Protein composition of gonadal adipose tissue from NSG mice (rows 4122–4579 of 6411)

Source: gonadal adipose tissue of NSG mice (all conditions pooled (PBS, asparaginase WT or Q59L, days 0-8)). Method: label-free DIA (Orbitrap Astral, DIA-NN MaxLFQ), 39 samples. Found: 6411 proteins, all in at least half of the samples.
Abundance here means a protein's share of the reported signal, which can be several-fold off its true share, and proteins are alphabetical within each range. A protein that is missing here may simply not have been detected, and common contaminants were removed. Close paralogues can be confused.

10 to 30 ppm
gene	description
Aaas	Aladin
Abca2	ATP-binding cassette sub-family A member 2
Abcb1a	ATP-dependent translocase ABCB1
Abcb7	Iron-sulfur clusters transporter ABCB7, mitochondrial
Abcb8	Mitochondrial potassium channel ATP-binding subunit
Abcd1	ATP-binding cassette sub-family D member 1
Abhd3	Phospholipase ABHD3
Abi3	ABI gene family member 3
Abr	Active breakpoint cluster region-related protein
Acbd6	Acyl-CoA-binding domain-containing protein 6
Actr1b	Beta-centractin
Adam17	Disintegrin and metalloproteinase domain-containing protein 17
Adap2	Arf-GAP with dual PH domain-containing protein 2
Adgre1	Adhesion G protein-coupled receptor E1
Adgrf5	Adhesion G protein-coupled receptor F5
Adgrl2	Adhesion G protein-coupled receptor L2
Adnp	Activity-dependent neuroprotector homeobox protein
Akap10	A-kinase anchor protein 10, mitochondrial
Akap7	A-kinase anchor protein 7 isoform gamma
Akr1b7	Aldo-keto reductase family 1 member B7
Alas1	5-aminolevulinate synthase, non-specific, mitochondrial
Aldh1a3	Retinaldehyde dehydrogenase 3
Aldh1b1	Aldehyde dehydrogenase X, mitochondrial
Aldh1l2	Mitochondrial 10-formyltetrahydrofolate dehydrogenase
Aldoc	Fructose-bisphosphate aldolase C
Anapc2	Anaphase-promoting complex subunit 2
Anapc4	Anaphase-promoting complex subunit 4
Ank3	Ankyrin-3
Ankrd13a	Ankyrin repeat domain-containing protein 13A
Ankrd46	Ankyrin repeat domain-containing protein 46
Aqr	RNA helicase aquarius
Arb2a	Cotranscriptional regulator ARB2A
Arfgef1	Brefeldin A-inhibited guanine nucleotide-exchange protein 1
Arglu1	Arginine and glutamate-rich protein 1
Arhgap25	Rho GTPase-activating protein 25
Arhgap27	Rho GTPase-activating protein 27
Arhgef17	Rho guanine nucleotide exchange factor 17
Arid1b	AT-rich interactive domain-containing protein 1B
Arih2	E3 ubiquitin-protein ligase ARIH2
Arl15	ADP-ribosylation factor-like protein 15
Armc8	Armadillo repeat-containing protein 8
Ascc3	Activating signal cointegrator 1 complex subunit 3
Ash2l	Set1/Ash2 histone methyltransferase complex subunit ASH2
Avl9	Late secretory pathway protein AVL9 homolog
B4galt1	Beta-1,4-galactosyltransferase 1
Bcl2	Apoptosis regulator Bcl-2
Bcl2l2	Bcl-2-like protein 2
Bloc1s3	Biogenesis of lysosome-related organelles complex 1 subunit 3
Brd4	Bromodomain-containing protein 4
Brd7	Bromodomain-containing protein 7
Brix1	Ribosome biogenesis protein BRX1 homolog
Brk1	Protein BRICK1
Brox	BRO1 domain-containing protein BROX
Bud31	Protein BUD31 homolog
Calcoco1	Calcium-binding and coiled-coil domain-containing protein 1
Carnmt1	Carnosine N-methyltransferase
Cars2	Probable cysteine--tRNA ligase, mitochondrial
Caskin2	Caskin-2
Casp9	Caspase-9
Ccdc25	Coiled-coil domain-containing protein 25
Ccdc80	Coiled-coil domain-containing protein 80
Ccdc9	Coiled-coil domain-containing protein 9
Cd74	H-2 class II histocompatibility antigen gamma chain
Cdc42bpg	Serine/threonine-protein kinase MRCK gamma
Cdc45	Cell division control protein 45 homolog
Cdk9	Cyclin-dependent kinase 9
Cdkn2aip	CDKN2A-interacting protein
Cdo1	Cysteine dioxygenase type 1
Cdv3	Protein CDV3
Celf2	CUGBP Elav-like family member 2
Cep250	Centrosome-associated protein CEP250
Cfap36	Cilia- and flagella-associated protein 36
Cggbp1	CGG triplet repeat-binding protein 1
Cgn	Cingulin
Ciao1	Probable cytosolic iron-sulfur protein assembly protein CIAO1
Ciao3	Cytosolic iron-sulfur assembly component 3
Cic	Protein capicua homolog
Cln5	Bis(monoacylglycero)phosphate synthase CLN5
Cnnm3	Metal transporter CNNM3
Cnot9	CCR4-NOT transcription complex subunit 9
Cnrip1	CB1 cannabinoid receptor-interacting protein 1
Cnst	Consortin
Cog3	Conserved oligomeric Golgi complex subunit 3
Col4a6	Collagen, type IV, alpha 6
Commd6	COMM domain-containing protein 6
Cpsf2	Cleavage and polyadenylation specificity factor subunit 2
Creb1	Cyclic AMP-responsive element-binding protein 1
Crtc1	CREB-regulated transcription coactivator 1
Csl	Citrate synthase
Csnk1g3	Casein kinase I isoform gamma-3
Cstf3	Cleavage stimulation factor subunit 3
Ctif	CBP80/20-dependent translation initiation factor
Cul4b	Cullin-4B
Cux1	Homeobox protein cut-like 1
Cyria	CYFIP-related Rac1 interactor A
Dapk2	Death-associated protein kinase 2
Dcun1d5	DCN1-like protein 5
Ddx18	ATP-dependent RNA helicase DDX18
Ddx27	Probable ATP-dependent RNA helicase DDX27
Ddx39a	ATP-dependent RNA helicase DDX39A
Ddx50	ATP-dependent RNA helicase DDX50
Dennd6a	Protein DENND6A
Derpc	Decreased expression in renal and prostate cancer protein
Dffa	DNA fragmentation factor subunit alpha
Dhcr7	7-dehydrocholesterol reductase
Dhrs3	Short-chain dehydrogenase/reductase 3
Dhx16	Pre-mRNA-splicing factor ATP-dependent RNA helicase DHX16
Dhx36	ATP-dependent DNA/RNA helicase DHX36
Dmac2l	ATP synthase subunit s, mitochondrial
Dmxl1	DmX-like protein 1
Dmxl2	DmX-like protein 2
Dnajb12	DnaJ homolog subfamily B member 12
Dnajc5	DnaJ homolog subfamily C member 5
Dnajc8	DnaJ homolog subfamily C member 8
Dnttip2	Deoxynucleotidyltransferase terminal-interacting protein 2
Dock2	Dedicator of cytokinesis protein 2
Dph7	Diphthine methyltransferase
Dtnbp1	Dysbindin
Dus3l	tRNA-dihydrouridine(47) synthase [NAD(P)(+)]-like
Dvl3	Segment polarity protein dishevelled homolog DVL-3
Ebf1	Transcription factor COE1
Eci3	Enoyl-CoA delta isomerase 3, peroxisomal
Efnb1	Ephrin-B1
Eif2ak2	Interferon-induced, double-stranded RNA-activated protein kinase
Elmod2	ELMO domain-containing protein 2
Emc3	ER membrane protein complex subunit 3
Eogt	EGF domain-specific O-linked N-acetylglucosamine transferase
Ep400	E1A-binding protein p400
Epb41l3	Band 4.1-like protein 3
Epm2aip1	EPM2A-interacting protein 1
Erlec1	Endoplasmic reticulum lectin 1
Evi5l	Ecotropic viral integration site 5 like
Exosc2	Exosome complex component RRP4
Fam151b	Protein FAM151B
Fam241a	Uncharacterized protein FAM241A
Fap	Prolyl endopeptidase FAP
Fcn1	Ficolin-1
Fcsk	L-fucose kinase
Fer	Tyrosine-protein kinase Fer
Fes	Tyrosine-protein kinase Fes/Fps
Fhl3	Four and a half LIM domains protein 3
Fkbp11	Peptidyl-prolyl cis-trans isomerase FKBP11
Fmnl2	Formin-like protein 2
Fn3k	Fructosamine-3-kinase
Foxk1	Forkhead box protein K1
Fryl	FRY like transcription coactivator
Fto	Alpha-ketoglutarate-dependent dioxygenase FTO
Gabarapl2	Gamma-aminobutyric acid receptor-associated protein-like 2
Gbp3	Guanylate-binding protein 3
Gcat	2-amino-3-ketobutyrate coenzyme A ligase, mitochondrial
Git2	ARF GTPase-activating protein GIT2
Glcci1	Glucocorticoid-induced transcript 1 protein
Glyctk	Glycerate kinase
Gmfg	Glia maturation factor gamma
Gnaz	Guanine nucleotide-binding protein G(z) subunit alpha
Gnl3	Guanine nucleotide-binding protein-like 3
Golga1	Golgin subfamily A member 1
Golm1	Golgi membrane protein 1
Golph3l	Golgi phosphoprotein 3-like
Gpalpp1	GPALPP motifs-containing protein 1
Gpc1	Glypican-1
Gpcpd1	Glycerophosphocholine phosphodiesterase GPCPD1
Gprin3	G protein-regulated inducer of neurite outgrowth 3
Grk6	G protein-coupled receptor kinase 6
Grwd1	Glutamate-rich WD repeat-containing protein 1
Gsk3a	Glycogen synthase kinase-3 alpha
Gys2	Glycogen [starch] synthase, liver
Hbq1b	Globin d1
Hccs	Holocytochrome c-type synthase
Hck	Tyrosine-protein kinase HCK
Hdac5	Histone deacetylase 5
Heatr3	HEAT repeat-containing protein 3
Hikeshi	Protein Hikeshi
Hip1r	Huntingtin-interacting protein 1-related protein
Hmbs	Porphobilinogen deaminase
Hmgn2	Non-histone chromosomal protein HMG-17
Ids	Iduronate 2-sulfatase
Idua	Alpha-L-iduronidase
Ift25	Intraflagellar transport protein 25 homolog
Il36b	Interleukin-36 beta
Il6st	Interleukin-6 receptor subunit beta
Ints1	Integrator complex subunit 1
Ints3	Integrator complex subunit 3
Ipo11	Importin-11
Ipo4	Importin-4
Irs1	Insulin receptor substrate 1
Itch	E3 ubiquitin-protein ligase Itchy
Itgb4	Integrin beta-4
Iws1	Protein IWS1 homolog
Jak1	Tyrosine-protein kinase JAK1
Jam2	Junctional adhesion molecule B
Kiaa2013	Uncharacterized protein KIAA2013
Kif13a	Kinesin-like protein KIF13A
Kif3a	Kinesin-like protein KIF3A
Lacc1	Purine nucleoside phosphorylase LACC1
Larp1b	La ribonucleoprotein 1B
Las1l	Ribosomal biogenesis protein LAS1L
Lcp2	Lymphocyte cytosolic protein 2
Ldhc	L-lactate dehydrogenase C chain
Lemd3	Inner nuclear membrane protein Man1
Lhfpl2	LHFPL tetraspan subfamily member 2 protein
Lig3	DNA ligase 3
Lipt2	Octanoyl-[acyl-carrier-protein]:protein N-octanoyltransferase LIPT2, mitochondrial
Lmod1	Leiomodin-1
Ltbp1	Latent-transforming growth factor beta-binding protein 1
Ltbp3	Latent-transforming growth factor beta-binding protein 3
Luc7l	Putative RNA-binding protein Luc7-like 1
Man1a2	Mannosyl-oligosaccharide 1,2-alpha-mannosidase IB
Map7d1	MAP7 domain-containing protein 1
Marchf5	E3 ubiquitin-protein ligase MARCHF5
Mark3	MAP/microtubule affinity-regulating kinase 3
Max	Protein max
Mb	Myoglobin
Mcat	Malonyl-CoA-acyl carrier protein transacylase, mitochondrial
Mcc	Mutated in colorectal cancers
Mcmbp	Mini-chromosome maintenance complex-binding protein
Mcrip2	MAPK regulated corepressor interacting protein 2
Meak7	MTOR-associated protein MEAK7
Mepce	7SK snRNA methylphosphate capping enzyme
Mfsd10	Major facilitator superfamily domain-containing protein 10
Mgam	Sucrase-isomaltase, intestinal
Mgat1	Alpha-1,3-mannosyl-glycoprotein 2-beta-N-acetylglucosaminyltransferase
Mib1	E3 ubiquitin-protein ligase MIB1
Mical3	[F-actin]-monooxygenase MICAL3
Mlf2	Myeloid leukemia factor 2
Mmp2	72 kDa type IV collagenase
Mnat1	CDK-activating kinase assembly factor MAT1
Mospd2	Motile sperm domain-containing protein 2
Mpl	Thrombopoietin receptor
Mpo	Myeloperoxidase
Mpp2	MAGUK p55 subfamily member 2
Mrpl11	Large ribosomal subunit protein uL11m
Mrpl23	Large ribosomal subunit protein uL23m
Mrps21	Small ribosomal subunit protein bS21m
Mrps35	Small ribosomal subunit protein mS35
Mta3	Metastasis-associated protein MTA3
Mtif2	Translation initiation factor IF-2, mitochondrial
Mtmr3	Phosphatidylinositol-3,5-bisphosphate 3-phosphatase MTMR3
Mtmr6	Phosphatidylinositol-3,5-bisphosphate 3-phosphatase MTMR6
Mtrex	Exosome RNA helicase MTR4
Myd88	Myeloid differentiation primary response protein MyD88
Myo1g	Unconventional myosin-Ig
Myo9b	Unconventional myosin-IXb
Nat9	Alpha/beta-tubulin-N-acetyltransferase 9
Ncald	Neurocalcin-delta
Ncam1	Neural cell adhesion molecule 1
Ncf1	Neutrophil cytosol factor 1
Nckap1l	Nck-associated protein 1-like
Nckipsd	NCK-interacting protein with SH3 domain
Ncoa5	Nuclear receptor coactivator 5
Ndel1	Nuclear distribution protein nudE-like 1
Ndufaf7	Protein arginine methyltransferase NDUFAF7, mitochondrial
Nelfb	Negative elongation factor B
Nelfe	Negative elongation factor E
Nexn	Nexilin
Nifk	MKI67 FHA domain-interacting nucleolar phosphoprotein
Nme7	Nucleoside diphosphate kinase homolog 7
Nmnat3	Nicotinamide/nicotinic acid mononucleotide adenylyltransferase 3
Notch3	Neurogenic locus notch homolog protein 3
Ntmt1	N-terminal Xaa-Pro-Lys N-methyltransferase 1
Nudt13	NAD(P)H pyrophosphatase NUDT13, mitochondrial
Nufip2	FMR1-interacting protein NUFIP2
Nup35	Nucleoporin NUP35
Nup85	Nuclear pore complex protein Nup85
Oard1	ADP-ribose glycohydrolase OARD1
Ogdhl	2-oxoglutarate dehydrogenase-like, mitochondrial
Olfml3	Olfactomedin-like protein 3
Opa3	Optic atrophy 3 protein homolog
Oxnad1	Oxidoreductase NAD-binding domain-containing protein 1
P33monox	Putative monooxygenase p33MONOX
Palm3	Paralemmin-3
Pals1	Protein PALS1
Pank3	Pantothenate kinase 3
Pard3	Partitioning defective 3 homolog
Parg	Poly(ADP-ribose) glycohydrolase
Parp12	Protein mono-ADP-ribosyltransferase PARP12
Pars2	Probable proline--tRNA ligase, mitochondrial
Pbld2	Phenazine biosynthesis-like domain-containing protein 2
Pbrm1	Protein polybromo-1
Pclo	Protein piccolo
Pcm1	Pericentriolar material 1 protein
Pcmtd2	Protein-L-isoaspartate O-methyltransferase domain-containing protein 2
Pcyox1l	Prenylcysteine oxidase 1-like
Pde2a	cGMP-dependent 3',5'-cyclic phosphodiesterase
Pdp2	[Pyruvate dehydrogenase [acetyl-transferring]]-phosphatase 2, mitochondrial
Pds5a	Sister chromatid cohesion protein PDS5 homolog A
Pdzrn3	E3 ubiquitin-protein ligase PDZRN3
Pes1	Pescadillo homolog
Pex13	Peroxisomal membrane protein PEX13
Phc2	Polyhomeotic-like protein 2
Phka2	Phosphorylase b kinase regulatory subunit alpha, liver isoform
Phkg1	Phosphorylase b kinase gamma catalytic chain, skeletal muscle/heart isoform
Phldb2	Pleckstrin homology-like domain family B member 2
Phospho1	Phosphoethanolamine/phosphocholine phosphatase
Pid1	PTB-containing, cubilin and LRP1-interacting protein
Pigw	Glucosaminyl-phosphatidylinositol-acyltransferase PIGW
Pik3r4	Phosphoinositide 3-kinase regulatory subunit 4
Plcg2	1-phosphatidylinositol 4,5-bisphosphate phosphodiesterase gamma-2
Plekhm1	Pleckstrin homology domain-containing family M member 1
Plpp6	Polyisoprenoid diphosphate/phosphate phosphohydrolase PLPP6
Pomgnt2	Protein O-linked-mannose beta-1,4-N-acetylglucosaminyltransferase 2
Ppfibp2	Liprin-beta-2
Pptc7	Protein phosphatase PTC7 homolog
Prkce	Protein kinase C epsilon type
Prkd2	Serine/threonine-protein kinase D2
Prmt3	Protein arginine N-methyltransferase 3
Prp4k	Serine/threonine-protein kinase PRP4 homolog
Prpf39	Pre-mRNA-processing factor 39
Ptk7	Inactive tyrosine-protein kinase 7
Ptpn12	Tyrosine-protein phosphatase non-receptor type 12
Ptpn9	Tyrosine-protein phosphatase non-receptor type 9
Pus1	Pseudouridylate synthase 1 homolog
Pus10	tRNA pseudouridine synthase Pus10
Pxmp4	Peroxisomal membrane protein 4
Q9CRC3	UPF0235 protein C15orf40 homolog
Rab1b	Ras-related protein Rab-1B
Rab29	Ras-related protein Rab-7L1
Rab8b	Ras-related protein Rab-8B
Rac2	Ras-related C3 botulinum toxin substrate 2
Ranbp10	Ran-binding protein 10
Ranbp9	Ran-binding protein 9
Rasa2	Ras GTPase-activating protein 2
Raver1	Ribonucleoprotein PTB-binding 1
Rbbp5	Retinoblastoma-binding protein 5
Rbck1	RanBP-type and C3HC4-type zinc finger-containing protein 1
Rbm27	RNA-binding protein 27
Rbm6	RNA binding motif protein 6
Reck	Reversion-inducing cysteine-rich protein with Kazal motifs
Relch	RAB11-binding protein RELCH
Retreg3	Reticulophagy regulator 3
Rfc2	Replication factor C subunit 2
Rflnb	Refilin-B
Rgl2	Ral guanine nucleotide dissociation stimulator-like 2
Rhog	Rho-related GTP-binding protein RhoG
Rint1	RAD50-interacting protein 1
Riok3	Serine/threonine-protein kinase RIO3
Ripor1	Rho family-interacting cell polarization regulator 1
Rmc1	Regulator of MON1-CCZ1 complex
Rnf11	RING finger protein 11
Rnf123	E3 ubiquitin-protein ligase RNF123
Rnf2	E3 ubiquitin-protein ligase RING2
Rnf20	E3 ubiquitin-protein ligase BRE1A
Rnf25	E3 ubiquitin-protein ligase RNF25
Rnf31	E3 ubiquitin-protein ligase RNF31
Rngtt	mRNA-capping enzyme
Rpl19	Large ribosomal subunit protein eL19
Rps6ka5	Ribosomal protein S6 kinase alpha-5
Rrm1	Ribonucleoside-diphosphate reductase large subunit
Rtf2	Replication termination factor 2
Rufy3	Protein RUFY3
Ryr1	Ryanodine receptor 1
S100a6	Protein S100-A6
Samd9l	Sterile alpha motif domain-containing protein 9-like
Sap130	Histone deacetylase complex subunit SAP130
Scara5	Scavenger receptor class A member 5
Sco2	Protein SCO2 homolog, mitochondrial
Sec14l2	SEC14-like protein 2
Selenos	Selenoprotein S
Selenot	Thioredoxin reductase-like selenoprotein T
Serpina3g	Serine protease inhibitor A3G
Sgsh	Heparan N-sulfatase
Sh3pxd2a	SH3 and PX domain-containing protein 2A
Slc12a9	Solute carrier family 12 member 9
Slc15a4	Solute carrier family 15 member 4
Slc25a17	Peroxisomal membrane protein PMP34
Slc2a1	Solute carrier family 2, facilitated glucose transporter member 1
Slc30a6	Zinc transporter 6
Slc36a2	Proton-coupled amino acid transporter 2
Slc44a1	Choline transporter-like protein 1
Slc4a2	Anion exchange protein 2
Slc9a1	Sodium/hydrogen exchanger 1
Slit3	Slit homolog 3 protein
Sltm	SAFB-like transcription modulator
Smap2	Stromal membrane-associated protein 2
Smpd3	Sphingomyelin phosphodiesterase 3
Snapin	SNARE-associated protein Snapin
Soat1	Sterol O-acyltransferase 1
Spag7	Sperm-associated antigen 7
Spast	Spastin
Srr	Serine racemase
Stag1	Cohesin subunit SA-1
Stard7	StAR-related lipid transfer protein 7, mitochondrial
Strip1	Striatin-interacting protein 1
Sun1	SUN domain-containing protein 1
Surf1	Surfeit locus protein 1
Svip	Small VCP/p97-interacting protein
Svs3a	Seminal vesicle secretory protein 3A
Svs6	Seminal vesicle secretory protein 6
Syn2	Synapsin-2
Tango2	Transport and Golgi organization 2 homolog
Tapbpl	Tapasin-related protein
Tbl3	Transducin beta-like protein 3
Tex2	Testis-expressed protein 2
Tfb1m	Dimethyladenosine transferase 1, mitochondrial
Tfip11	Tuftelin-interacting protein 11
Thg1l	Probable tRNA(His) guanylyltransferase
Thoc5	THO complex subunit 5 homolog
Tlr3	Toll-like receptor 3
Tm7sf2	Delta(14)-sterol reductase TM7SF2
Tmed8	Protein TMED8
Tmem143	Transmembrane protein 143
Tmem177	Transmembrane protein 177
Tmem41b	Transmembrane protein 41B
Tmem62	Transmembrane protein 62
Tpcn1	Two pore calcium channel protein 1
Tprg1l	Tumor protein p63-regulated gene 1-like protein
Tra2a	Transformer-2 protein homolog alpha
Tra2b	Transformer-2 protein homolog beta
Trex1	Three-prime repair exonuclease 1
Triap1	TP53-regulated inhibitor of apoptosis 1
Trim47	E3 ubiquitin-protein ligase TRIM47
Trmt61a	tRNA (adenine(58)-N(1))-methyltransferase catalytic subunit TRMT61A
Trmu	Mitochondrial tRNA-specific 2-thiouridylase 1
Ttc19	Tetratricopeptide repeat protein 19, mitochondrial
Ttyh2	Protein tweety homolog 2
Tubb1	Tubulin beta-1 chain
Tusc3	Dolichyl-diphosphooligosaccharide--protein glycosyltransferase subunit TUSC3
Txnrd2	Thioredoxin reductase 2, mitochondrial
Tysnd1	Peroxisomal leader peptide-processing protease
Tyw5	tRNA wybutosine-synthesizing protein 5
Ubap1	Ubiquitin-associated protein 1
Ube2b	Ubiquitin-conjugating enzyme E2 B
Ube2g1	Ubiquitin-conjugating enzyme E2 G1
Ube3c	Ubiquitin-protein ligase E3C
Ube4b	Ubiquitin conjugation factor E4 B
Ubr1	E3 ubiquitin-protein ligase UBR1
Ubxn6	UBX domain-containing protein 6
Uevld	Ubiquitin-conjugating enzyme E2 variant 3
Uri1	Unconventional prefoldin RPB5 interactor
Use1	Vesicle transport protein USE1
Ush1c	Harmonin
Usp25	Ubiquitin carboxyl-terminal hydrolase 25
Vamp7	Vesicle-associated membrane protein 7
Vldlr	Very low-density lipoprotein receptor
Vma22	Vacuolar ATPase assembly protein VMA22
Vnn3	Vascular non-inflammatory molecule 3
Vps41	Vacuolar protein sorting-associated protein 41 homolog
Vps50	Syndetin
Vrk1	Serine/threonine-protein kinase VRK1
Wars2	Tryptophan--tRNA ligase, mitochondrial
Washc4	WASH complex subunit 4
Wdfy2	WD repeat and FYVE domain-containing protein 2
Wdr18	WD repeat-containing protein 18
Wdr33	pre-mRNA 3' end processing protein WDR33
Wdr81	WD repeat-containing protein 81
Wdsub1	WD repeat, SAM and U-box domain-containing protein 1
Wwc2	Protein WWC2
Wwp1	NEDD4-like E3 ubiquitin-protein ligase WWP1
Xrn1	5'-3' exoribonuclease 1
Ybx2	Y-box-binding protein 2
Yif1a	Protein YIF1A
Yy1	Transcriptional repressor protein YY1
Zbp1	Z-DNA-binding protein 1
Zc3h11a	Zinc finger CCCH domain-containing protein 11A
Zc3h14	Zinc finger CCCH domain-containing protein 14
Zdhhc5	Palmitoyltransferase ZDHHC5
Zhx2	Zinc fingers and homeoboxes protein 2
Zzef1	Zinc finger ZZ-type and EF-hand domain-containing protein 1